Rasa4 (RAS p21 protein activator 4), Rattus norvegicus [D3ZQH9]

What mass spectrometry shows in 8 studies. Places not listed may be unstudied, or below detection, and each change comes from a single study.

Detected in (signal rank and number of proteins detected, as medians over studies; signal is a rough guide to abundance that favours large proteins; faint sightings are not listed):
• INS-1E cells: rank 3600 of 10000 (1 study)
• neurointermediate lobe of pituitary: rank 3400 of 7400 (2 studies, 2400 to 4300)
• NR8383 cells: rank 3200 of 6000 (1 study)
• INS-1 cells: rank 3400 of 5000 (1 study)
• heart: rank 3600 of 5500 (2 studies, 2800 to 4400)

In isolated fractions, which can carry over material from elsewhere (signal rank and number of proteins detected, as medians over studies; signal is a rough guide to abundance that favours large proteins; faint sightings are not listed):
• INS-1E cells, cytoplasm: rank 1800 of 6800 (1 study)

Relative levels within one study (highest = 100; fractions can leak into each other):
• fractions of INS-1E cells: cytoplasm 100, whole 36, membranes 20, nucleus 7

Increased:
• NHE6 knockout vs wild type [hippocampus of 8.5-month-old male rats]: 1.4-fold (n=7)
• iE-DAP with CDX vs iE-DAP alone [rat alveolar macrophage NR8383 cells]: 1.6-fold (n=4)

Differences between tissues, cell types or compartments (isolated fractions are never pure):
• cytoplasm vs total lysate [Rattus norvegicus INS-1E cells]: 2.1-fold higher (n=3)
• membrane fraction vs total lysate [Rattus norvegicus INS-1E cells]: 2.2-fold lower (n=3)
• nucleus vs total lysate [Rattus norvegicus INS-1E cells]: 5.3-fold lower (n=3)